Glutamate receptor ionotropic, NMDA 2A (Grin2a), Rattus norvegicus

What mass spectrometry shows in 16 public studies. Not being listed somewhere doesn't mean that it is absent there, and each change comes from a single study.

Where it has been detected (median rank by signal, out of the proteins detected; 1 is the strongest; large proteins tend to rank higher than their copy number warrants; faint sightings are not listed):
- frontal cortex	rank 1500 of 6700 (1 study)
- hippocampus	rank 1700 of 4800 (5 studies, 1600 to 2400)
- neocortex	rank 1500 of 3300 (1 study)
- lateral septum	rank 2100 of 3800 (1 study)
- brain	rank 2100 of 3600 (4 studies, 1900 to 3200)
- medial prefrontal cortex	rank 2400 of 4500 (1 study)
- cerebral cortex	rank 2600 of 3900 (1 study)
- spinal cord	rank 3800 of 5600 (2 studies, 3300 to 4300)

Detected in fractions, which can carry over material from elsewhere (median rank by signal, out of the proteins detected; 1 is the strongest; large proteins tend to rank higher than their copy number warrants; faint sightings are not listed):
- frontal cortex, synaptosomes	rank 1100 of 6700 (1 study)

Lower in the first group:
- hippocampus of 8.5-month-old male rats; NHE6 knockout vs wild type: 1.4× (n=7)